Homo sapiens CDKN1A, Cyclin-dependent kinase inhibitor 1

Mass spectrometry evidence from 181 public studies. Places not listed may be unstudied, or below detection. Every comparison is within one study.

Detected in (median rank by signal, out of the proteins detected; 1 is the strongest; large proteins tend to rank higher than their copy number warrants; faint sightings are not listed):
  IMR-90 cells  no. 570 of 7500 (1 study)
  VL-17A cells  no. 1400 of 6100 (1 study)
  colon cancer cells  no. 1700 of 6100 (1 study)
  HSMM-C3 cells  no. 1500 of 4100 (1 study)
  DKFZ-BT66 cells  no. 1800 of 5700 (1 study)
  melanoma cells  no. 2200 of 7400 (1 study)
  skin fibroblasts  no. 2200 of 7300 (2 studies, 1600 to 2900)
  HMEC-1 cells  no. 1600 of 3300 (1 study)
  AGS cells  no. 2000 of 5300 (3 studies, 1600 to 3700)
  HFF-1 cells  no. 1800 of 4000 (1 study)
  podocytes  no. 1500 of 2700 (2 studies, 1400 to 1600)
  monocytes  no. 1800 of 3900 (1 study)
  MD55A3 cells  no. 2600 of 7700 (1 study)
  dermal fibroblasts  no. 2400 of 5800 (3 studies, 1000 to 4500)
  DKFZ-BT40 cells  no. 2400 of 5600 (1 study)
  kidney endothelial cells  no. 3200 of 8500 (1 study)
  22Rv1 cells  no. 2400 of 4700 (2 studies, 2200 to 2600)
  lung endothelial cells  no. 3300 of 8500 (1 study)
  HCT116 cells  no. 3000 of 6700 (9 studies, middle half 2300 to 4300)
  HFFF-TERT fibroblasts (Homo sapiens with human cytomegalovirus)  no. 2700 of 5800 (1 study)
  SK-MEL-147 cells  no. 3200 of 8000 (1 study)
  foreskin fibroblasts  no. 3100 of 7200 (1 study)
  placenta barrier model  no. 3200 of 7000 (1 study)
  HepG2 cells  no. 3300 of 7700 (3 studies, 3200 to 5000)
  mammary epithelial and breast cancer cell lines  no. 2500 of 4300 (1 study)
  cardiac endothelial cells  no. 3600 of 8400 (1 study)
  HBEC3-KT cells  no. 2700 of 4600 (1 study)
  prostate cancer cells  no. 3900 of 9600 (1 study)
  liver endothelial cells  no. 3700 of 8400 (1 study)
  THP-1 macrophages  no. 3000 of 5200 (2 studies, 2900 to 3100)
  iPSC-derived astrocytes  no. 3400 of 6900 (2 studies, 3000 to 3800)
  brain endothelial cells  no. 3900 of 8500 (1 study)
  low-grade serous ovarian carcinoma cell lines  no. 3200 of 5500 (1 study)
  iPSC-derived cardiomyocytes  no. 3500 of 6500 (1 study)
  WM239A cells  no. 3600 of 7200 (1 study)
  SK-N-SH cells (Homo sapiens with Severe acute respiratory syndrome coronavirus 2)  no. 2900 of 4600 (1 study)
  HT-1080 cells  no. 3600 of 6900 (2 studies, 3100 to 4000)
  cardiac organoids  no. 3600 of 6600 (1 study)
  cholangiocytes  no. 3800 of 7500 (1 study)
  blood outgrowth endothelial cells  no. 4000 of 8300 (1 study)
  aortic endothelial cells  no. 4100 of 8600 (1 study)
  MRC-5 cells  no. 3400 of 5900 (1 study)
  LPS141 cells  no. 4000 of 8200 (1 study)
  HMC3 cells  no. 4100 of 8100 (2 studies)
  MRC-5 cells (Homo sapiens with Simian adenovirus Y25 with Severe acute respiratory syndrome coronavirus 2)  no. 3500 of 5900 (1 study)
  SW480 cells  no. 3500 of 5800 (3 studies, 3400 to 6000)
  kidney tubular epithelial cells  no. 4400 of 9200 (1 study)
  endothelial colony forming cells  no. 4300 of 8300 (1 study)
  jejunal enteroids  no. 3900 of 6700 (1 study)
  ARPE-19 cells  no. 4400 of 8300 (1 study)
  MDA-MB-231 cells  no. 3900 of 6400 (3 studies, 3700 to 4600)
  A549 cells  no. 4100 of 7300 (3 studies, 4100 to 5600)
  iPSC-derived macrophages  no. 4100 of 7200 (2 studies, 2400 to 5800)
  MCF-7 cells  no. 4100 of 7200 (9 studies, middle half 3300 to 5100)
  lentoid bodies  no. 4600 of 8700 (1 study)
  Huh7 cells  no. 4100 of 7200 (1 study)
  Ishikawa cells  no. 4100 of 6800 (1 study)
  mesenchymal stem cells  no. 4100 of 6800 (1 study)
  neural stem cells  no. 4700 of 8400 (2 studies, 4200 to 5100)
  luminal progenitor cells  no. 3900 of 5800 (1 study)
  ovarian clear cell carcinoma cells  no. 4000 of 6100 (1 study)
  articular chondrocytes  no. 4500 of 7200 (1 study)
  MCF10A cells  no. 4300 of 6300 (1 study)
  HUVEC  no. 4400 of 6500 (5 studies, 3000 to 6300)
  A549 cells (Homo sapiens with Simian adenovirus Y25 with Severe acute respiratory syndrome coronavirus 2)  no. 4300 of 6400 (1 study)
  U-87 MG cells  no. 4800 of 7400 (1 study)
  skin organoid epidermis  no. 4700 of 7100 (1 study)
  iPSC-derived astrocytes (Homo sapiens with JC polyomavirus)  no. 4900 of 7600 (1 study)
  umbilical vein endothelial cells  no. 4500 of 6500 (1 study)
  colon organoids  no. 4900 of 7400 (1 study)
  RKO cells  no. 4900 of 7300 (2 studies, 4600 to 5100)
  hTERT RPE-1 cells  no. 4800 of 7100 (3 studies, 2500 to 4900)
  microglia  no. 5000 of 7200 (1 study)
  RC-K8 cells  no. 5300 of 7800 (1 study)
  valve interstitial cells  no. 5200 of 7600 (1 study)
  HT-29 cells  no. 5600 of 8600 (2 studies, 4700 to 6500)
  KBM-7 cells  no. 5300 of 7500 (1 study)
  LS180 cells  no. 6300 of 11000 (1 study)
  lymphoma cell lines  no. 5900 of 9100 (1 study)
  NCI-H929 cells  no. 5700 of 8500 (1 study)

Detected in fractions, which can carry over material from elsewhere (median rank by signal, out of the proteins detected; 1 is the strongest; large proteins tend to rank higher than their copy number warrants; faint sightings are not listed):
  IMR-90 cells, insoluble fraction  no. 1200 of 7300 (1 study)
  IMR-90 cells, soluble fraction  no. 1500 of 7100 (1 study)

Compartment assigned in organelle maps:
  nucleus  NCI-H1568 cells, NCI-H1975 cells, NCI-H2009 cells
  cytosol  U2OS cells, A549 cells

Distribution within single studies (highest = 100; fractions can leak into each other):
  pleura cancer cell lines 100, skin cancer cell lines 46, upper aerodigestive tract cancer cell lines 36, soft tissue cancer cell lines 27, down to thyroid cancer cells 6
  MCF7 cells 100, HCC1937 cells 82, LCC2 cells 74, HCC1187 cells 70, down to SK-BR-3 cells 39
  MCF7 cells 100, HCC1143 cells 62, CAL-51 cells 60, SUM149PT cells 38, down to BT-20 cells 25
  HCC1937 cells 100, SUM185PE cells 41, MDA-MB-231 cells 34, MDA-MB-468 cells 15, down to HCC2157 cells 2
  foreskin fibroblasts 100, embryoid bodies 15, induced pluripotent stem cells 2
  foreskin fibroblasts 100, embryoid bodies 18, embryonic stem cells 14
  foreskin fibroblasts 100, embryoid bodies 27, embryonic stem cells 22
  SK-MEL-1 cells 100, G-361 cells 37, SK-MEL-3 cells 8, SH-4 cells 7, down to A375 cells 7
  COG-LL-394h cells 100, TMD5 cells 63, TALL-104 cells 60, CCRF-SB cells 54, down to MOLT-16 cells 9
  MCF7 cells 100, SK-MEL-147 cells 88, LPS141 cells 59, NCI-H2030 cells 9, down to NCI-H1975 cells 8
  fractions of neural stem cells: nucleus 100, whole 35, cytosol 31

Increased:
  6 Gy irradiation (48 h) vs untreated, in PBRM1 knockout cells — human 1BR3-hTERT immortalized fibroblasts — 6.5-fold (n=2)
  gemcitabine (20 nM, 24 h) vs untreated — human A375 melanoma cells — 3.2-fold (n=3)
  riboflavin-deficient vs 1 µM riboflavin medium, 96 h — human A375 melanoma cells — 1.5-fold (n=5)
  riboflavin-deficient vs 1 µM riboflavin medium, 144 h — human A375 melanoma cells — 4.6-fold (n=5)
  actinomycin D + nutlin-3a vs untreated — human A549 lung carcinoma cells (lysate) — 21-fold (n=3)
  NS1 G184R vs NS1 G184 virus (S103/I106 background) — human A549 cells — 6.9-fold (n=6)
  NS1 G184R vs NS1 G184 virus (F103/M106 background) — human A549 cells — quantified only in FM G184R (n=6)
  NS1 G184R vs NS1 G184 virus (dsRNA-binding mutant, F103/M106 background) — human A549 cells — quantified only in dsRBD mutant FM G184R (n=6)
  cisplatin vs dimethylformamide vehicle — human A549 lung carcinoma cells — 5.7-fold (n=5)
  tubercidin vs DMSO, SARS-CoV-2 infected — human A549-ACE2 cells — 3.1-fold (n=4)
  differentiated cells vs stem cells — differentiated epithelial cells of human colon organoids grown in vitro vs stem cells of human colon organoids grown in vitro — 2.5-fold (n=3)
  covalent PIN1 inhibitor CL41 vs DMSO — cultured human cells — 5.1-fold (n=2)
  covalent PIN1 inhibitor CL71 vs DMSO — cultured human cells — 3.6-fold (n=2)
  embryoid bodies vs iPSCs — embryoid bodies differentiated from human hi12 iPSCs vs human hi12 induced pluripotent stem cells — 6-fold (n=3)
  Sendai virus infection vs uninfected — subcellular fractions of human fibroblast cells — 2.2-fold (n=3)
  5 µM FRB44 vs untreated — patient-derived GNS166 glioma stem cells cultured as adherent neural stem cell cultures — 4.5-fold (n=4)
  5 µM FRB56 vs untreated — patient-derived GNS166 glioma stem cells cultured as adherent neural stem cell cultures — 4.5-fold (n=4)
  YRDC knockdown vs control knockdown, both in high threonine medium — human GSC456 glioblastoma stem cells — 3.3-fold (n=4)
  auxin-induced UPF1 depletion (12 h) vs DMSO — human HCT116 cells with auxin-inducible degron-tagged UPF1 — 1.8-fold (n=3)
  auxin-induced UPF1 depletion (15 h) vs DMSO — human HCT116 cells with auxin-inducible degron-tagged UPF1 — 2-fold (n=5)
  auxin-induced UPF1 depletion (18 h) vs DMSO — human HCT116 cells with auxin-inducible degron-tagged UPF1 — 2-fold (n=5)
  auxin-induced UPF1 depletion (24 h) vs DMSO — human HCT116 cells with auxin-inducible degron-tagged UPF1 — 1.9-fold (n=4)
  MG132 (20 µM, 4 h) vs untreated — human HEK293 Flp-In T-REx cells expressing PSMA4-miniTurbo — 3.7-fold (n=4)
  chronic heat stress 39 °C for 1 day vs 37 °C, wild type — human HEK293T cells — 4-fold (n=3)
  chronic heat stress 39 °C for 4 days vs 37 °C, wild type — human HEK293T cells — 3.7-fold (n=3)
  chronic heat stress 39 °C for 1 day vs 37 °C, Hsp90α knockout — human HEK293T cells — 2.7-fold (n=3)
  chronic heat stress 39 °C for 4 days vs 37 °C, Hsp90α knockout — human HEK293T cells — 12-fold (n=3); this study has 2 more such comparisons
  abasic-modified miR-34a vs negative control siRNA — human HEK293T cells — 1.4-fold (n=5)
  MG132 vs DMSO in complete medium — human HEK293T cells — 2.4-fold (n=4)
  MLN4924 vs DMSO in complete medium — human HEK293T cells — 6.1-fold (n=4)
  MG132 vs DMSO in cysteine-free medium — human HEK293T cells — 4.2-fold (n=4)
  MLN4924 vs DMSO in cysteine-free medium — human HEK293T cells — 5.5-fold (n=4)
  acetaminophen plus interleukin-6 vs interleukin-6 alone — human HepG2 hepatoma cells — 4.2-fold (n=3)
  acetaminophen vs DMSO vehicle — human HepG2 hepatoma cells — 2.8-fold (n=3)
  PRMT6 knockout vs none, both in JMJD5 knockout cells — human HepG2 cells — 1.7-fold (n=3)
  MG132 (from 2 h after infection) vs no MG132, in vaccinia virus infection at 12 h — human HFFF-TERT fibroblasts — 8.7-fold (n=3)
  miR-940 overexpression vs control pre-miR transfection — human HT-1080 fibrosarcoma cells — 1.8-fold (n=4)
  elesclomol with CuCl2 vs vehicle (DMSO) — human HT-1080 fibrosarcoma cells — 2.1-fold (n=3)
  PHD2 and GSTP1 double knockout vs control — human HT29 colorectal cancer cells — 5.5-fold (n=3)
  ionizing radiation-induced senescence vs proliferating cells — human hTERT RPE-1 retinal pigment epithelial cells — 2-fold (n=4)
  10 µM DUBTAC A1 (48 h) vs DMSO — human Huh7 cells — 1.8-fold (n=3)
  replicative senescent vs proliferative — NP-40-insoluble fraction of human IMR90 lung fibroblasts — 2-fold (n=4)
  replicative senescent vs proliferative, both ATP-supplemented — NP-40-insoluble fraction of human IMR90 lung fibroblasts — 1.8-fold (n=4)
  replicative senescent vs proliferative — total lysate of human IMR90 lung fibroblasts — 1.5-fold (n=4)
  Inflachromene (5 days) vs untreated — proliferative early-passage human IMR90 lung fibroblasts — 4.7-fold (n=3)
  DMAG-17 (3 days) vs untreated — proliferative early-passage human IMR90 lung fibroblasts — 4.1-fold (n=3)
  hydrogen peroxide (2 h, lysed 24 h later) vs untreated — proliferative early-passage human IMR90 lung fibroblasts — 4.3-fold (n=3)
  replicative senescence vs proliferative cells — human IMR90 lung fibroblasts — 1.9-fold (n=4)
  replicative senescence vs proliferative — human IMR90 lung fibroblasts — 1.8-fold (n=4)
  8 uM Bortezomib (4 h) vs untreated, proliferative cells — human IMR90 lung fibroblasts — 3.9-fold (n=4)
  8 uM Bortezomib (4 h) vs untreated, senescent cells — human IMR90 lung fibroblasts — 2.9-fold (n=4)
  iPSC-derived endothelial cells (day 21) vs undifferentiated iPSCs — human iPSC-derived endothelial cells vs human induced pluripotent stem cells — quantified only in iEC (n=3)
  day 17 of differentiation vs day 0 — human induced pluripotent stem cells differentiated into keratinocytes in culture — quantified only in Day 17 (n=5)
  passage 0 vs day 17 of differentiation — human induced pluripotent stem cells differentiated into keratinocytes in culture — 2.5-fold (n=5)
  basal-out suspension culture vs Matrigel culture, both in differentiation medium for 6 days — human jejunal enteroids derived from adult stem cells — 2.9-fold (n=4)
  apical-out suspension culture vs Matrigel culture, both in differentiation medium for 6 days — human jejunal enteroids derived from adult stem cells — 2.9-fold (n=4)
  erdafitinib-resistant vs parental — human JMSU1 bladder cancer cells — quantified only in resistant (n=3)
  pitavastatin (24 h) vs DMSO, in BRAF-inhibitor resistant cells — human K029A melanoma cells — 1.7-fold (n=3)
  triciribine (6 h) vs DMSO (6 h) — human KASUMI-10 acute lymphoblastic leukemia cells — 1.6-fold (n=4)
  triciribine (6 h) vs DMSO (6 h) — human KASUMI-2 acute lymphoblastic leukemia cells — 2-fold (n=4)
  differentiation day 2 (48 h) vs proliferating myoblasts (day -1) — immortalized human KM155C25 skeletal muscle satellite cells — 1.3-fold (n=3)
  doxycycline-induced expanded PABPN1 (Ala16) vs vehicle — cytosolic fraction of human MB135 myoblasts with inducible PABPN1 Ala16 — 1.7-fold (n=3)
  FGF2 (24 h) vs control — human MCF-7 breast cancer cells — 8.6-fold (n=3)
  FGF4 (24 h) vs control — human MCF-7 breast cancer cells — 7.2-fold (n=3)
  long-term estrogen-deprived (LTED) vs parental, both serum-starved and unstimulated — human MCF7 breast cancer cells — 3.5-fold (n=3)
  NEDD4 siRNA knockdown vs control siRNA — human MDA-MB-231 breast cancer cells — 1.3-fold (n=3)
  palbociclib (7 days) vs DMSO, in serum-containing medium — human MDA-MB-231 breast cancer cells — 1.6-fold (n=2)
  talazoparib (50 nM, 48 h) vs DMSO — human MEL202 uveal melanoma cells with SF3B1 R625G mutation — 4.6-fold (n=3)
  doxycycline-induced CDS2 knockout vs DMSO vehicle — human OMM2.5 uveal melanoma cells expressing Cas9 with a doxycycline-inducible CDS2 sgRNA — 1.4-fold (n=3)
  3 nM carfilzomib (16 h) vs DMSO — human OPM2 multiple myeloma cells — 2.3-fold (n=3)
  RMC-7977 (24 h) vs DMSO — human PANC-1 pancreatic cancer cells — 2.7-fold (n=3)
  RMC-7977 (168 h) vs DMSO — human PANC-1 pancreatic cancer cells — 1.7-fold (n=3)
  12 h after enzymatic dissociation vs undissociated monolayer — human induced pluripotent stem cell-derived retinal pigment epithelium monolayers — 1.7-fold (n=3)
  palbociclib 6 days vs 2 days — human RPE1 cells arrested in G1 with palbociclib — 1.9-fold (n=3)
  palbociclib alone (enlarged) vs palbociclib plus Torin1 for 6 days — human RPE1 cells arrested in G1 with palbociclib — 2.3-fold (n=3)
  enlarged cells vs contact-inhibited cells, both in palbociclib for 6 days — human RPE1 cells arrested in G1 with palbociclib — 2.6-fold (n=3)
  100 nM MDM404 (8 h) vs DMSO (24 h) — human RS4;11 leukemia cells — 5.1-fold (n=2)
  FT671 vs DMSO, undifferentiated — human SH-SY5Y neuroblastoma cells — 44-fold (n=3)
  retinoic acid then retinoic acid plus TPA in 10% FBS for 6 days vs undifferentiated — human SH-SY5Y neuroblastoma cells — 2.2-fold (n=3)
  10-fold excess cysteine vs complete medium (24 h) — human SKBR3 cells — quantified only in excess cys (n=3)
  2% DMSO vs N2B27 medium without DMSO — human naive pluripotent stem cells differentiated in 2D culture toward trophectoderm — 2.6-fold
  temozolomide for 3 days vs untreated — human U251 glioblastoma cells under continuous temozolomide treatment — 2.7-fold (n=5)
  temozolomide for 6 days vs untreated — human U251 glioblastoma cells under continuous temozolomide treatment — 6.5-fold (n=5)
  temozolomide for 10 days vs untreated — human U251 glioblastoma cells under continuous temozolomide treatment — 4.6-fold (n=5)
  temozolomide for 13 days vs untreated — human U251 glioblastoma cells under continuous temozolomide treatment — 3.5-fold (n=5)
  temozolomide for 21 days vs untreated — human U251 glioblastoma cells under continuous temozolomide treatment — 2.6-fold (n=5)
  Nutlin-3a (24 h) vs DMSO, in parental cells — human U2OS osteosarcoma cells — 2.4-fold (n=10)
  Nutlin-3a (24 h) vs DMSO, in RFX7 knock-out cells — human U2OS osteosarcoma cells — 4.3-fold (n=10)
  olaparib vs DMSO, both ARH3 knockout with 90 min H2O2 — chromatin fraction of human U2OS ARH3 knockout cells — 5.1-fold (n=4)
  H2O2 (20 min) vs untreated — chromatin fraction of human U2OS cells — 5.4-fold (n=4)
  H2O2 (60 min) vs untreated — chromatin fraction of human U2OS cells — 2.5-fold (n=4)
  EL133 vs DMSO — human U2OS cells — 2.5-fold (n=4)
  Bardoxolone vs DMSO — human U2OS cells — 1.6-fold (n=4)
  EL133 vs Bardoxolone — human U2OS cells — 1.5-fold (n=4)
  1 mM glyoxal (48 h) vs untreated — primary human umbilical vein endothelial cells (HUVEC) — 2.5-fold (n=4)
  1 mM glyoxal (48 h) vs untreated — primary human umbilical vein endothelial cells (HUVEC) cultured in vitro — 1.7-fold (n=4)
  TBXT-inhibiting DARPin D4 vs control DARPin E3_5, both with non-targeting sgRNA — human UM-Chor1 chordoma cells expressing Cas9 — 2.4-fold (n=3)
  1 nM R1881 for 28 h vs DMSO — human VCaP prostate cancer cells after 2 days in hormone-deprived medium — quantified only in R1881 28 h (n=3)

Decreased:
  22Rv1 prostate cancer cells vs benign RWPE-1 cells, both in MEM — human 22Rv1 prostate cancer cells vs human RWPE-1 benign prostate epithelial cells — 2.5-fold (n=3)
  A. baumannii outer membrane vesicles (100 μg/ml, 3 h) vs PBS — human A549 lung epithelial cells — 1.7-fold (n=5)
  STBD1 siRNA knockdown vs control siRNA — human clear cell renal cell carcinoma (ccRCC) cell line cells — 1.5-fold (n=3)
  Torin plus CK2 inhibitor vs Torin alone — cultured human cells (FamB set) — 2.9-fold (n=4)
  FBL knockdown vs scrambled control, 96 h — cultured human cells — 1.8-fold (n=3)
  14 days of differentiation (PBS) vs undifferentiated — human neural stem cells differentiated in culture for 14 days vs human neural stem cells in culture — 2.2-fold (n=3)
  HSV-1 RF (3 h) vs mock — cytoplasmic fraction of primary human foreskin fibroblasts — 1.9-fold (n=3)
  diclofenac vs DMSO vehicle — human HepG2 hepatoma cells — 2.3-fold (n=3)
  HCMV infection (48 h) vs mock, in ZAP knockout cells — human HFF-1 foreskin fibroblasts — 2.5-fold (n=4)
  HCMV infection (72 h) vs mock, in ZAP knockout cells — human HFF-1 foreskin fibroblasts — 1.8-fold (n=4)
  vaccinia virus 12 h vs 18 h mock — human HFFF-TERT fibroblasts — 2.7-fold (n=3)
  vaccinia virus 18 h vs 18 h mock — human HFFF-TERT fibroblasts — 3.7-fold (n=3)
  Torin2 (24 h) vs DMSO — human HMC3 microglial cells — 2.1-fold (n=3)
  6 h (S phase) vs 0 h after release from palbociclib arrest — human hTERT-RPE-1 cells synchronised with palbociclib — 1.4-fold (n=2)
  10 h (G2) vs 0 h after release from palbociclib arrest — human hTERT-RPE-1 cells synchronised with palbociclib — 1.5-fold (n=2)
  iPSC 201B7 vs parental dermal fibroblasts — human induced pluripotent stem cells 201B7 vs human dermal fibroblasts HDF1388 in culture — quantified only in Fibroblasts (n=3)
  LNCaP prostate cancer cells vs benign RWPE-1 cells, both in MEM — human LNCaP prostate cancer cells vs human RWPE-1 benign prostate epithelial cells — quantified only in RWPE-1 MEM (n=3)
  10 nM R1881 vs ethanol vehicle — human LNCaP cells grown in charcoal-stripped serum medium — 1.6-fold (n=3)
  co-culture with neural progenitor cells vs spheroids alone — human MCF-7 breast cancer cells FACS-sorted from 3D spheroids — 3.2-fold (n=4)
  ALKAL2 with lorlatinib vs ALKAL2 alone, 24 h — human NB1 neuroblastoma cells — 1.9-fold (n=2)
  IFN-γ (24 h) vs no IFN-γ, both with negative control siRNA — human NCI-H1944 lung adenocarcinoma cells — 1.7-fold (n=3)
  IFN-γ (48 h) vs no IFN-γ, both with negative control siRNA — human NCI-H1944 lung adenocarcinoma cells — 1.6-fold (n=3)
  IFN-γ (24 h) vs no IFN-γ, both with PTP4A1 siRNA — human NCI-H1944 lung adenocarcinoma cells — 2.1-fold (n=3)
  IFN-γ (48 h) vs no IFN-γ, both with PTP4A1 siRNA — human NCI-H1944 lung adenocarcinoma cells — 1.4-fold (n=3)
  compound T (48 h) vs DMSO — human NCI-H660 cells — quantified only in H660 DMSO (n=3)
  vvDD-IL2 vaccinia virus infection vs mock — human PANC-1 pancreatic carcinoma cells — 1.4-fold (n=4)
  PC3 prostate cancer cells vs benign RWPE-1 cells, both in MEM — human PC3 prostate cancer cells vs human RWPE-1 benign prostate epithelial cells — quantified only in RWPE-1 MEM (n=3)
  miR-143 mimic vs scrambled control miRNA — primary human retinal endothelial cells — 4.8-fold (n=4)
  10 µM TBBPA vs DMSO (8 days) — in vitro differentiated human SGBS adipocytes — 1.8-fold (n=4)
  10 µM TCBPS vs DMSO (8 days) — in vitro differentiated human SGBS adipocytes — 1.7-fold (n=4)
  MVA infection (4 h) vs mock-infected (4 h) — PMA-differentiated human THP-1 macrophages — 6.1-fold (n=2)
  MVA infection (12 h) vs mock-infected (12 h) — PMA-differentiated human THP-1 macrophages — 15-fold (n=2)
  MVA infection with cytosine arabinoside (12 h) vs mock-infected (12 h) — PMA-differentiated human THP-1 macrophages — 18-fold (n=2)
  2-bromopalmitate vs DMSO vehicle — PMA-differentiated human THP-1 macrophages stimulated with LPS and IFNγ for 3 h — 2-fold (n=3)

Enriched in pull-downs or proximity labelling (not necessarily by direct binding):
  biotin-tagged PSMB4 pull-down vs untagged wild-type control, both crosslinked — streptavidin pull-downs from in situ SDA-photo-crosslinked human HCT116 cells — quantified only in PSMB4 tagged (n=3)
  p21-Flag-TurboID pull-down vs Flag-TurboID alone — pull-downs from human HEK293T cells transfected with Flag-TurboID fusion constructs — 21-fold (n=3)
  IFNAR2-TurboID vs Lyn11-GFP-TurboID, both with IFN-α2 for 60 min — streptavidin pull-downs of biotinylated proteins from human MRC-5/hTERT lung fibroblasts expressing TurboID fusions — 3.8-fold (n=3)

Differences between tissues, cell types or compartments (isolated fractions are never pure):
  fibroblasts vs iPSCs — Homo sapiens — 42-fold higher (n=3)
  foreskin fibroblasts vs H9 embryonic stem cells — Homo sapiens — 7.2-fold higher (n=3)
  foreskin fibroblasts vs HS980 embryonic stem cells — Homo sapiens — 4.5-fold higher (n=3)
  immortalized HCMEC/D3 cells vs primary HBMVEC — Homo sapiens — 3.8-fold lower (n=3)
  HepG2 cells vs PH5CH hepatocytes — Homo sapiens — 1.9-fold lower (n=3)
  HLE cells vs PH5CH hepatocytes — Homo sapiens — 72-fold lower (n=3)
  nucleus vs whole cell input — human neural stem cells — 2.9-fold higher (n=4)
  nucleus vs cytosol — human neural stem cells — 3.2-fold higher (n=4)

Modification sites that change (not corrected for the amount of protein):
  S130 phosphorylation (P38936): monkeypox virus infection (12 h) vs mock — human foreskin fibroblast HFF-1 cells — 2-fold higher (n=5)
  S130 phosphorylation (P38936): vvDD-IL2 vaccinia virus infection vs mock — human PANC-1 pancreatic carcinoma cells — 1.9-fold lower (n=4)
  S130 phosphorylation (P38936): okadaic acid vs untreated — human retinal pigment epithelial cells — 1.4-fold higher (n=3)
  S130 phosphorylation (P38936): DYRK1B-SFB overexpression (doxycycline, 36 h) vs DYRK1B control line — human RPE1 epithelial cells — 1.6-fold lower (n=2)
  S130 phosphorylation (P38936): DYRK1A(WT)-SFB overexpression vs parental — human RPE-1 retinal pigment epithelial cells — 3.4-fold lower (n=4)
  S130 phosphorylation (P38936): kinase-dead DYRK1A(K188R)-SFB vs wild-type DYRK1A-SFB overexpression — human RPE-1 retinal pigment epithelial cells — 3.3-fold higher (n=4)
  S130 phosphorylation (P38936): LB-100 (4 µM, 12 h) vs untreated — human SW-480 colorectal adenocarcinoma cells — 1.8-fold higher (n=4)
  S130 phosphorylation (P38936): 10 µM L41 (72 h) vs untreated — human U251 glioblastoma cells — 2-fold higher (n=4)
  S98 phosphorylation (P38936): 10% serum (10 min) vs untreated — human cardiac myocytes (HCM) in culture — 150-fold lower (n=4)